# leukocyte elastase inhibitor (XP_003482167.1) in Sus scrofa

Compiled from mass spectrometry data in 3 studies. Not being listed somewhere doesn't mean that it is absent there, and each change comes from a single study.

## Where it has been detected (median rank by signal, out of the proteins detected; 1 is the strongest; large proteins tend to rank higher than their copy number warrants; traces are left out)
• skeletal muscle; no. 700 of 2100 (1 study)
• muscle satellite cells; no. 1700 of 2700 (1 study)

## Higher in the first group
• DMD exon 52 deletion vs wild type, younger than 1 week, in skeletal muscle of domestic pigs: quantified only in DMD <1 week (n=4)